**Bos taurus H2AC20 Histone H2A type 2-C**

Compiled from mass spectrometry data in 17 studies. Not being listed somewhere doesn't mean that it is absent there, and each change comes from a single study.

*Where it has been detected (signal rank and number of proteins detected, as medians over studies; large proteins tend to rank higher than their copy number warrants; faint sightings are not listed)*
  granulosa cells	#8 of 4100 (1 study)
  anterior pituitary	#19 of 3800 (1 study)
  endometrial epithelial cells	#20 of 1700 (1 study)
  milk somatic cells	#19 of 1500 (1 study)
  testis	#65 of 4400 (1 study)
  arcuate nucleus	#120 of 4300 (1 study)
  blastocyst	#120 of 2000 (1 study)
  rumen wall	#85 of 560 (1 study)
  sperm	#300 of 2000 (2 studies, 39 to 560)
  skeletal muscle	#210 of 940 (1 study)
  embryo	#390 of 1700 (1 study)
  8-12 cell embryo	#420 of 1600 (1 study)
  rumen epithelium	#640 of 3000 (1 study)
  4-6 cell embryo	#540 of 1600 (1 study)
  cerebral cortex	#480 of 1200 (1 study)

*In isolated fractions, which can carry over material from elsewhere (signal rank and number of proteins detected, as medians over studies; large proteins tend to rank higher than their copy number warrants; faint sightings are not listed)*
  uterine fluid, extracellular vesicles	#360 of 2100 (1 study)
  rod outer segments, membranes	#470 of 2900 (1 study)

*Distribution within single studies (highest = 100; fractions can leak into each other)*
  blastocyst 100, 8-12 cell embryo 28, 4-6 cell embryo 22

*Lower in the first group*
  small extracellular vesicles isolated by ultracentrifugation from foetal bovine serum | heat inactivation after EV depletion vs no heat inactivation | 4.1× (n=3)